**Peptidoglycan-associated lipoprotein (pal), Klebsiella pneumoniae**

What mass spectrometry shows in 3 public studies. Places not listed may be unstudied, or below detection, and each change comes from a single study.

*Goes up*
- PaDBS1R1-sensitive Klebsiella pneumoniae grown in LB medium; PaDBS1R1 (5.8 µmol/L) vs untreated, in sensitive strain: 1.6-fold (n=3)
- cultured Klebsiella pneumoniae multi-drug resistant clinical isolate KC32 cells grown in LB broth; lyophilized vs flash-frozen cell pellets before bead-beating: 7.2-fold (n=5)

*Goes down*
- Klebsiella pneumoniae cultured in LB medium to early stationary phase; oxaborole-resistant mutant 1 vs wild type: 1.6-fold (n=4)